Title: Homo sapiens IG c617_heavy_IGHV1-69_IGHD6-6_IGHJ1 (A0A5C2GDE0)

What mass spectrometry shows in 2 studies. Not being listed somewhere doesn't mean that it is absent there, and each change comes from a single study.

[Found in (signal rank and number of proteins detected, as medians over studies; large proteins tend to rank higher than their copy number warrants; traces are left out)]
- breast; #810 of 7300 (1 study)
- interventricular septum; #3500 of 5400 (1 study)

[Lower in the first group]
- surgically resected breast tissue from patients with triple-negative breast cancer | triple-negative breast tumor vs matched adjacent non-tumor tissue | 4.9x (n=9)